COTL1 (ADF actin binding protein), Gallus gallus

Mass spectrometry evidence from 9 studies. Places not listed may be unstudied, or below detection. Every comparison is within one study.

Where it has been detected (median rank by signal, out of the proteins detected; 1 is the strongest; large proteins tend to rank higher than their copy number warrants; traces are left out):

brain: #330 of 6300 (1 study)
midbrain: #680 of 5800 (1 study)
chondrogenic micromass culture: #830 of 5900 (1 study)
bursa of Fabricius (Gallus gallus with Reticuloendotheliosis virus): #940 of 5600 (1 study)
skeletal muscle: #590 of 1000 (1 study)
DT40 cells: #1700 of 6100 (1 study)
liver: #1800 of 5300 (1 study)
embryonic fibroblasts: #1300 of 2300 (1 study)

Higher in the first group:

chondrogenic micromass cultures from chicken embryonic limb bud chondroprogenitor cells; day 6 vs day 1 of chondrogenic culture: 1.6× (n=3)

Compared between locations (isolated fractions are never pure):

Gallus gallus embryo cells; migrasomes (trypsin) vs cell body: 1.5× lower (n=2)